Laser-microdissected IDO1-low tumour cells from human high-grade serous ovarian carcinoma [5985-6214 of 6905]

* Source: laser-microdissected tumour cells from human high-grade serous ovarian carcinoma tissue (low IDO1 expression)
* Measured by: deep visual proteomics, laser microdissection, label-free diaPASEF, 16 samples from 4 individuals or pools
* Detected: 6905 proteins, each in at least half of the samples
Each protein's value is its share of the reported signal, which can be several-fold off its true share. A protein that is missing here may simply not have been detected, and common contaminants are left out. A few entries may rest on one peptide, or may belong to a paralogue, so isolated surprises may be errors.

| Gene | Accession | Description | Amount (ppm) | Detected in |
| --- | --- | --- | --- | --- |
| PDLIM2 | Q96JY6 | PDZ and LIM domain protein 2 | 7.5 | 14/16 |
| RNASEH2B | Q5TBB1 | Ribonuclease H2 subunit B | 7.5 | 14/16 |
| ATAD2 | Q6PL18 | ATPase family AAA domain-containing protein 2 | 7.4 | 16/16 |
| RMDN2 | Q96LZ7 | Regulator of microtubule dynamics protein 2 | 7.4 | 15/16 |
| EPB41L3 | Q9Y2J2 | Band 4.1-like protein 3 | 7.4 | 15/16 |
| MST1R | Q04912 | Macrophage-stimulating protein receptor | 7.4 | 12/16 |
| INPP1 | P49441 | Inositol polyphosphate 1-phosphatase | 7.4 | 16/16 |
| GEMIN7 | Q9H840 | Gem-associated protein 7 | 7.4 | 16/16 |
| TBPL1 | P62380 | TATA box-binding protein-like 1 | 7.4 | 14/16 |
| TJAP1 | Q5JTD0 | Tight junction-associated protein 1 | 7.4 | 16/16 |
| ZSWIM8 | A7E2V4 | Zinc finger SWIM domain-containing protein 8 | 7.4 | 16/16 |
| FXR2 | P51116 | RNA-binding protein FXR2 | 7.4 | 16/16 |
| FOXJ3 | Q9UPW0 | Forkhead box protein J3 | 7.4 | 15/16 |
| ANKEF1 | Q9NU02 | Ankyrin repeat and EF-hand domain-containing protein 1 | 7.4 | 13/16 |
| TMEM132A | Q24JP5 | Transmembrane protein 132A | 7.4 | 16/16 |
| AIF1L | Q9BQI0 | Allograft inflammatory factor 1-like | 7.4 | 13/16 |
| NID1 | P14543 | Nidogen-1 | 7.3 | 14/16 |
| GIGYF1 | O75420 | GRB10-interacting GYF protein 1 | 7.3 | 15/16 |
| HYAL2 | Q12891 | Hyaluronidase-2 | 7.3 | 13/16 |
| MACO1 | Q8N5G2 | Macoilin | 7.3 | 15/16 |
| WDR76 | Q9H967 | WD repeat-containing protein 76 | 7.3 | 11/16 |
| KIAA0040 | Q15053 | Uncharacterized protein KIAA0040 | 7.3 | 10/16 |
| PASK | Q96RG2 | PAS domain-containing serine/threonine-protein kinase | 7.3 | 12/16 |
| VGLL4 | Q14135 | Transcription cofactor vestigial-like protein 4 | 7.3 | 15/16 |
| PHYH | O14832 | Phytanoyl-CoA dioxygenase, peroxisomal | 7.3 | 13/16 |
| PRKAB2 | O43741 | 5'-AMP-activated protein kinase subunit beta-2 | 7.3 | 14/16 |
| GLB1L2 | Q8IW92 | Beta-galactosidase-1-like protein 2 | 7.3 | 11/16 |
| RAP1GAP | P47736 | Rap1 GTPase-activating protein 1 | 7.3 | 15/16 |
| VCAN | P13611 | Versican core protein | 7.3 | 9/16 |
| SLC9A1 | P19634 | Sodium/hydrogen exchanger 1 | 7.3 | 16/16 |
| TNFAIP8 | O95379 | Tumor necrosis factor alpha-induced protein 8 | 7.3 | 12/16 |
| PRKACB | P22694 | cAMP-dependent protein kinase catalytic subunit beta | 7.3 | 10/16 |
| UBE2G1 | P62253 | Ubiquitin-conjugating enzyme E2 G1 | 7.3 | 15/16 |
| SYNPO | Q8N3V7 | Synaptopodin | 7.3 | 16/16 |
| ZNFX1 | Q9P2E3 | NFX1-type zinc finger-containing protein 1 | 7.3 | 13/16 |
| CYRIA | Q9H0Q0 | CYFIP-related Rac1 interactor A | 7.3 | 16/16 |
| HERC6 | Q8IVU3 | Probable E3 ubiquitin-protein ligase HERC6 | 7.2 | 9/16 |
| PLA2G6 | O60733 | 85/88 kDa calcium-independent phospholipase A2 | 7.2 | 16/16 |
| TMED8 | Q6PL24 | Protein TMED8 | 7.2 | 14/16 |
| PRKD1 | Q15139 | Serine/threonine-protein kinase D1 | 7.2 | 15/16 |
| CARMIL2 | Q6F5E8 | Capping protein, Arp2/3 and myosin-I linker protein 2 | 7.2 | 11/16 |
| PLEKHG3 | A1L390 | Pleckstrin homology domain-containing family G member 3 | 7.2 | 14/16 |
| TYSND1 | Q2T9J0 | Peroxisomal leader peptide-processing protease | 7.2 | 14/16 |
| RPS6KB2 | Q9UBS0 | Ribosomal protein S6 kinase beta-2 | 7.2 | 14/16 |
| CLDN6 | P56747 | Claudin-6 | 7.2 | 10/16 |
| RERE | Q9P2R6 | Arginine-glutamic acid dipeptide repeats protein | 7.2 | 15/16 |
| PPIP5K1 | Q6PFW1 | Inositol hexakisphosphate and diphosphoinositol-pentakisphosphate kinase 1 | 7.2 | 14/16 |
| SLC12A3 | P55017 | Solute carrier family 12 member 3 | 7.2 | 10/16 |
| TASOR2 | Q5VWN6 | Protein TASOR 2 | 7.2 | 14/16 |
| ZWILCH | Q9H900 | Protein zwilch homolog | 7.2 | 14/16 |
| CAMLG | P49069 | Guided entry of tail-anchored proteins factor CAMLG | 7.2 | 14/16 |
| PCDH7 | O60245 | Protocadherin-7 | 7.2 | 14/16 |
| EXT1 | Q16394 | Exostosin-1 | 7.2 | 15/16 |
| CTU2 | Q2VPK5 | Cytoplasmic tRNA 2-thiolation protein 2 | 7.2 | 16/16 |
| CALCOCO2 | Q13137 | Calcium-binding and coiled-coil domain-containing protein 2 | 7.1 | 12/16 |
| CCNE1 | P24864 | G1/S-specific cyclin-E1 | 7.1 | 15/16 |
| NOTCH3 | Q9UM47 | Neurogenic locus notch homolog protein 3 | 7.1 | 15/16 |
| KDF1 | Q8NAX2 | Keratinocyte differentiation factor 1 | 7.1 | 15/16 |
| TUBGCP6 | Q96RT7 | Gamma-tubulin complex component 6 | 7.1 | 16/16 |
| PRKAR2B | P31323 | cAMP-dependent protein kinase type II-beta regulatory subunit | 7.1 | 14/16 |
| TBCEL | Q5QJ74 | Tubulin-specific chaperone cofactor E-like protein | 7.1 | 15/16 |
| SETD1B | Q9UPS6 | Histone-lysine N-methyltransferase SETD1B | 7.1 | 14/16 |
| LUZP1 | Q86V48 | Leucine zipper protein 1 | 7.1 | 16/16 |
| NT5E | P21589 | 5'-nucleotidase | 7.1 | 8/16 |
| B4GAT1 | O43505 | Beta-1,4-glucuronyltransferase 1 | 7.1 | 16/16 |
| CPXM1 | Q96SM3 | Probable carboxypeptidase X1 | 7.1 | 11/16 |
| CAMK1 | Q14012 | Calcium/calmodulin-dependent protein kinase type 1 | 7.1 | 16/16 |
| RABGAP1L | Q5R372 | Rab GTPase-activating protein 1-like | 7.1 | 13/16 |
| PRSS21 | Q9Y6M0 | Testisin | 7 | 14/16 |
| NOL12 | Q9UGY1 | Nucleolar protein 12 | 7 | 15/16 |
| TCF7 | P36402 | Transcription factor 7 | 7 | 12/16 |
| TAF8 | Q7Z7C8 | Transcription initiation factor TFIID subunit 8 | 7 | 15/16 |
| ARSD | P51689 | Arylsulfatase D | 7 | 13/16 |
| LAPTM4A | Q15012 | Lysosomal-associated transmembrane protein 4A | 7 | 9/16 |
| EBAG9 | O00559 | Receptor-binding cancer antigen expressed on SiSo cells | 7 | 16/16 |
| TNS2 | Q63HR2 | Tensin-2 | 7 | 16/16 |
| SULT1C2 | O00338 | Sulfotransferase 1C2 | 7 | 14/16 |
| SDHAF4 | Q5VUM1 | Succinate dehydrogenase assembly factor 4, mitochondrial | 7 | 11/16 |
| SERINC1 | Q9NRX5 | Serine incorporator 1 | 7 | 12/16 |
| UIMC1 | Q96RL1 | BRCA1-A complex subunit RAP80 | 7 | 16/16 |
| TUSC3 | Q13454 | Dolichyl-diphosphooligosaccharide--protein glycosyltransferase subunit TUSC3 | 7 | 9/16 |
| GATAD1 | Q8WUU5 | GATA zinc finger domain-containing protein 1 | 7 | 10/16 |
| HEATR5A | Q86XA9 | HEAT repeat-containing protein 5A | 7 | 16/16 |
| IVNS1ABP | Q9Y6Y0 | Influenza virus NS1A-binding protein | 7 | 16/16 |
| HSPA13 | P48723 | Heat shock 70 kDa protein 13 | 6.9 | 11/16 |
| TEX2 | Q8IWB9 | Testis-expressed protein 2 | 6.9 | 16/16 |
| COX17 | Q14061 | Cytochrome c oxidase copper chaperone | 6.9 | 12/16 |
| NMES1 | Q9C002 | Normal mucosa of esophagus-specific gene 1 protein | 6.9 | 13/16 |
| DHX32 | Q7L7V1 | Putative pre-mRNA-splicing factor ATP-dependent RNA helicase DHX32 | 6.9 | 13/16 |
| KRIT1 | O00522 | Krev interaction trapped protein 1 | 6.9 | 16/16 |
| GPR107 | Q5VW38 | Protein GPR107 | 6.9 | 14/16 |
| PCLAF | Q15004 | PCNA-associated factor | 6.9 | 14/16 |
| LONP2 | Q86WA8 | Lon protease homolog 2, peroxisomal | 6.9 | 16/16 |
| LPIN3 | Q9BQK8 | Phosphatidate phosphatase LPIN3 | 6.9 | 14/16 |
| NDFIP1 | Q9BT67 | NEDD4 family-interacting protein 1 | 6.9 | 13/16 |
| GTPBP3 | Q969Y2 | 5-taurinomethyluridine-[tRNA] synthase subunit GTPB3, mitochondrial | 6.9 | 13/16 |
| MAML2 | Q8IZL2 | Mastermind-like protein 2 | 6.9 | 15/16 |
| RAB38 | P57729 | Ras-related protein Rab-38 | 6.9 | 15/16 |
| MRTFA | Q969V6 | Myocardin-related transcription factor A | 6.9 | 13/16 |
| RWDD1 | Q9H446 | RWD domain-containing protein 1 | 6.9 | 16/16 |
| ADH1B/ADH1C/ADH1A | P00325 | All-trans-retinol dehydrogenase [NAD(+)] ADH1B | 6.9 | 15/16 |
| RINT1 | Q6NUQ1 | RAD50-interacting protein 1 | 6.9 | 16/16 |
| MBTD1 | Q05BQ5 | MBT domain-containing protein 1 | 6.9 | 10/16 |
| SNCA | P37840 | Alpha-synuclein | 6.8 | 16/16 |
| ABCA9 | Q8IUA7 | ATP-binding cassette sub-family A member 9 | 6.8 | 9/16 |
| FAM107B | Q9H098 | Protein FAM107B | 6.8 | 14/16 |
| FOCAD | S4R400 |  | 6.8 | 14/16 |
| VPS37B | Q9H9H4 | Vacuolar protein sorting-associated protein 37B | 6.8 | 15/16 |
| AMFR | Q9UKV5 | E3 ubiquitin-protein ligase AMFR | 6.8 | 13/16 |
| ARL5B | Q96KC2 | ADP-ribosylation factor-like protein 5B | 6.8 | 13/16 |
| RSL24D1 | Q9UHA3 | Probable ribosome biogenesis protein RLP24 | 6.8 | 15/16 |
| DYRK1B | Q9Y463 | Dual specificity tyrosine-phosphorylation-regulated kinase 1B | 6.8 | 15/16 |
| ATG4D | K7EP43 | Cysteine protease | 6.8 | 8/16 |
| POSTN | Q15063 | Periostin | 6.8 | 9/16 |
| ARHGEF10L | Q9HCE6 | Rho guanine nucleotide exchange factor 10-like protein | 6.8 | 14/16 |
| ACOT4 | Q8N9L9 | Peroxisomal succinyl-coenzyme A thioesterase | 6.8 | 11/16 |
| TBC1D8B | Q0IIM8 | TBC1 domain family member 8B | 6.8 | 13/16 |
| ORMDL3 | Q8N138 | ORM1-like protein 3 | 6.8 | 13/16 |
| COBLL1 | Q53SF7 | Cordon-bleu protein-like 1 | 6.8 | 14/16 |
| EHD2 | Q9NZN4 | EH domain-containing protein 2 | 6.8 | 15/16 |
| SIN3B | O75182 | Paired amphipathic helix protein Sin3b | 6.8 | 15/16 |
| DERL3/DERL2 | Q96Q80 | Derlin-3 | 6.8 | 11/16 |
| ZNF217 | O75362 | Zinc finger protein 217 | 6.7 | 16/16 |
| PLA2G15 | Q8NCC3 | Lysosomal phospholipase A and acyltransferase | 6.7 | 13/16 |
| PRR4 | Q16378 | Proline-rich protein 4 | 6.7 | 13/16 |
| TSR3 | Q9UJK0 | 18S rRNA aminocarboxypropyltransferase | 6.7 | 15/16 |
| OSGEPL1 | Q9H4B0 | tRNA N6-adenosine threonylcarbamoyltransferase, mitochondrial | 6.7 | 14/16 |
| POLE | Q07864 | DNA polymerase epsilon catalytic subunit A | 6.7 | 14/16 |
| NHEJ1 | Q9H9Q4 | Non-homologous end-joining factor 1 | 6.7 | 16/16 |
| LGMN | Q99538 | Legumain | 6.7 | 14/16 |
| BRD7 | Q9NPI1 | Bromodomain-containing protein 7 | 6.7 | 13/16 |
| ADCK5 | Q3MIX3 | Uncharacterized aarF domain-containing protein kinase 5 | 6.7 | 15/16 |
| ACP6 | Q9NPH0 | Lysophosphatidic acid phosphatase type 6 | 6.7 | 13/16 |
| IMMP2L | Q96T52 | Mitochondrial inner membrane protease subunit 2 | 6.7 | 11/16 |
| LYRM7 | Q5U5X0 | Complex III assembly factor LYRM7 | 6.6 | 15/16 |
| TOP3B | O95985 | DNA topoisomerase 3-beta-1 | 6.6 | 16/16 |
| FPGT | O14772 | Fucose-1-phosphate guanylyltransferase | 6.6 | 15/16 |
| PIGG | Q5H8A4 | GPI ethanolamine phosphate transferase 2, catalytic subunit | 6.6 | 13/16 |
| MYORG | Q6NSJ0 | Myogenesis-regulating glycosidase | 6.6 | 12/16 |
| TWSG1 | Q9GZX9 | Twisted gastrulation protein homolog 1 | 6.6 | 12/16 |
| BECN1 | Q14457 | Beclin-1 | 6.6 | 15/16 |
| HRAS | P01112 | GTPase HRas | 6.6 | 9/16 |
| BTBD2 | Q9BX70 | BTB/POZ domain-containing protein 2 | 6.6 | 16/16 |
| TGFBR3 | Q03167 | Transforming growth factor beta receptor type 3 | 6.6 | 13/16 |
| MTMR9 | Q96QG7 | Myotubularin-related protein 9 | 6.6 | 14/16 |
| FOSL2 | P15408 | Fos-related antigen 2 | 6.6 | 16/16 |
| GTF2H3 | Q13889 | General transcription factor IIH subunit 3 | 6.6 | 16/16 |
| SEMA3B | Q13214 | Semaphorin-3B | 6.6 | 13/16 |
| RASGRP1 | O95267 | RAS guanyl-releasing protein 1 | 6.6 | 13/16 |
| HOOK3 | Q86VS8 | Protein Hook homolog 3 | 6.6 | 14/16 |
| SVIP | Q8NHG7 | Small VCP/p97-interacting protein | 6.6 | 14/16 |
| EPN2 | O95208 | Epsin-2 | 6.6 | 16/16 |
| CTU1 | Q7Z7A3 | Cytoplasmic tRNA 2-thiolation protein 1 | 6.6 | 13/16 |
| NRP1 | O14786 | Neuropilin-1 | 6.6 | 13/16 |
| RNPC3 | Q96LT9 | RNA-binding region-containing protein 3 | 6.5 | 15/16 |
| GRTP1 | Q5TC63 | Growth hormone-regulated TBC protein 1 | 6.5 | 11/16 |
| TTF2 | Q9UNY4 | Transcription termination factor 2 | 6.5 | 15/16 |
| GDE1 | Q9NZC3 | Glycerophosphodiester phosphodiesterase 1 | 6.5 | 15/16 |
| SLC26A2 | P50443 | Sulfate transporter | 6.5 | 14/16 |
| CHCHD4 | Q8N4Q1 | Mitochondrial intermembrane space import and assembly protein 40 | 6.5 | 16/16 |
| KLHL22 | Q53GT1 | Kelch-like protein 22 | 6.5 | 10/16 |
| NCKAP1L | P55160 | Nck-associated protein 1-like | 6.5 | 13/16 |
| RIOK3 | O14730 | Serine/threonine-protein kinase RIO3 | 6.5 | 14/16 |
| NSD2 | O96028 | Histone-lysine N-methyltransferase NSD2 | 6.5 | 15/16 |
| SERPINA4 | P29622 | Kallistatin | 6.5 | 10/16 |
| SNX30 | Q5VWJ9 | Sorting nexin-30 | 6.5 | 14/16 |
| ADGRL2 | O95490 | Adhesion G protein-coupled receptor L2 | 6.5 | 14/16 |
| DHX34 | Q14147 | Probable ATP-dependent RNA helicase DHX34 | 6.5 | 16/16 |
| ZNF511 | Q8NB15 | Zinc finger protein 511 | 6.5 | 14/16 |
| UEVLD | Q8IX04 | Ubiquitin-conjugating enzyme E2 variant 3 | 6.5 | 16/16 |
| SDHAF2 | Q9NX18 | Succinate dehydrogenase assembly factor 2, mitochondrial | 6.5 | 14/16 |
| ANLN | Q9NQW6 | Anillin | 6.5 | 16/16 |
| MPZL2 | O60487 | Myelin protein zero-like protein 2 | 6.5 | 11/16 |
| GNE | Q9Y223 | Bifunctional UDP-N-acetylglucosamine 2-epimerase/N-acetylmannosamine kinase | 6.4 | 16/16 |
| TMEM30A | Q9NV96 | Cell cycle control protein 50A | 6.4 | 15/16 |
| FMOD | Q06828 | Fibromodulin | 6.4 | 16/16 |
| STBD1 | O95210 | Starch-binding domain-containing protein 1 | 6.4 | 13/16 |
| KCT2 | Q8NC54 | Keratinocyte-associated transmembrane protein 2 | 6.4 | 14/16 |
| YJU2 | Q9BW85 | Splicing factor YJU2 | 6.4 | 16/16 |
| FBXO45 | P0C2W1 | F-box/SPRY domain-containing protein 1 | 6.4 | 14/16 |
| MGLL | Q99685 | Monoglyceride lipase | 6.4 | 13/16 |
| UAP1L1 | Q3KQV9 | UDP-N-acetylhexosamine pyrophosphorylase-like protein 1 | 6.4 | 14/16 |
| TAOK2 | Q9UL54 | Serine/threonine-protein kinase TAO2 | 6.4 | 16/16 |
| SPC25 | Q9HBM1 | Kinetochore protein Spc25 | 6.4 | 15/16 |
| ZSCAN18 | Q8TBC5 | Zinc finger and SCAN domain-containing protein 18 | 6.4 | 9/16 |
| LIMD1 | Q9UGP4 | LIM domain-containing protein 1 | 6.4 | 15/16 |
| POLE4 | Q9NR33 | DNA polymerase epsilon subunit 4 | 6.4 | 12/16 |
| ZNF219 | Q9P2Y4 | Zinc finger protein 219 | 6.3 | 15/16 |
| RPP25 | Q9BUL9 | Ribonuclease P protein subunit p25 | 6.3 | 13/16 |
| CD38 | P28907 | ADP-ribosyl cyclase/cyclic ADP-ribose hydrolase 1 | 6.3 | 11/16 |
| FAM3B | P58499 | Protein FAM3B | 6.3 | 11/16 |
| CRB2 | Q5IJ48 | Protein crumbs homolog 2 | 6.3 | 10/16 |
| ZCRB1 | Q8TBF4 | Zinc finger CCHC-type and RNA-binding motif-containing protein 1 | 6.3 | 15/16 |
| SECISBP2L | Q93073 | Selenocysteine insertion sequence-binding protein 2-like | 6.3 | 12/16 |
| BPIFA1 | Q9NP55 | BPI fold-containing family A member 1 | 6.3 | 15/16 |
| ITIH5 | Q86UX2 | Inter-alpha-trypsin inhibitor heavy chain H5 | 6.3 | 10/16 |
| SLC35B1 | P78383 | Solute carrier family 35 member B1 | 6.3 | 14/16 |
| CANT1 | Q8WVQ1 | Soluble calcium-activated nucleotidase 1 | 6.3 | 16/16 |
| PLK1 | P53350 | Serine/threonine-protein kinase PLK1 | 6.3 | 12/16 |
| DOP1B | Q9Y3R5 | Protein DOP1B | 6.3 | 14/16 |
| NECTIN1 | Q15223 | Nectin-1 | 6.3 | 14/16 |
| VKORC1 | Q9BQB6 | Vitamin K epoxide reductase complex subunit 1 | 6.3 | 8/16 |
| LCP2 | Q13094 | Lymphocyte cytosolic protein 2 | 6.3 | 12/16 |
| TENT2 | Q6PIY7 | Poly(A) RNA polymerase GLD2 | 6.3 | 13/16 |
| SOAT1 | P35610 | Sterol O-acyltransferase 1 | 6.3 | 16/16 |
| HAUS4 | Q9H6D7 | HAUS augmin-like complex subunit 4 | 6.3 | 12/16 |
| ING3 | Q9NXR8 | Inhibitor of growth protein 3 | 6.2 | 14/16 |
| SLC25A14 | O95258 | Brain mitochondrial carrier protein 1 | 6.2 | 13/16 |
| CLEC11A | Q9Y240 | C-type lectin domain family 11 member A | 6.2 | 12/16 |
| SP2 | Q02086 | Transcription factor Sp2 | 6.2 | 16/16 |
| GAS6 | Q14393 | Growth arrest-specific protein 6 | 6.2 | 14/16 |
| GDPD3 | Q7L5L3 | Lysophospholipase D GDPD3 | 6.2 | 8/16 |
| KIF6 | Q6ZMV9 | Kinesin-like protein KIF6 | 6.2 | 8/16 |
| TPRG1L | Q5T0D9 | Tumor protein p63-regulated gene 1-like protein | 6.2 | 11/16 |
| GIMAP1 | Q8WWP7 | GTPase IMAP family member 1 | 6.2 | 14/16 |
| MPP1 | Q00013 | 55 kDa erythrocyte membrane protein | 6.2 | 15/16 |
| EPDR1 | Q9UM22 | Mammalian ependymin-related protein 1 | 6.2 | 16/16 |
| FOXRED2 | Q8IWF2 | FAD-dependent oxidoreductase domain-containing protein 2 | 6.2 | 12/16 |
| EVL | Q9UI08 | Ena/VASP-like protein | 6.2 | 13/16 |
| PLCG1 | P19174 | 1-phosphatidylinositol 4,5-bisphosphate phosphodiesterase gamma-1 | 6.2 | 15/16 |
| RARRES2 | Q99969 | Retinoic acid receptor responder protein 2 | 6.2 | 14/16 |
| PCNX3 | Q9H6A9 | Pecanex-like protein 3 | 6.1 | 16/16 |
| TSPAN6 | O43657 | Tetraspanin-6 | 6.1 | 16/16 |
| RNASEH1 | O60930 | Ribonuclease H1 | 6.1 | 13/16 |
| GBA2 | Q9HCG7 | Non-lysosomal glucosylceramidase | 6.1 | 15/16 |
| PTGDS | P41222 | Prostaglandin-H2 D-isomerase | 6.1 | 8/16 |
| SUZ12 | Q15022 | Polycomb protein SUZ12 | 6.1 | 16/16 |
| MTMR6 | Q9Y217 | Phosphatidylinositol-3,5-bisphosphate 3-phosphatase MTMR6 | 6.1 | 12/16 |
| SIRT1 | Q96EB6 | NAD-dependent protein deacetylase sirtuin-1 | 6.1 | 15/16 |
| COX16 | Q9P0S2 | Cytochrome c oxidase assembly protein COX16 homolog, mitochondrial | 6.1 | 16/16 |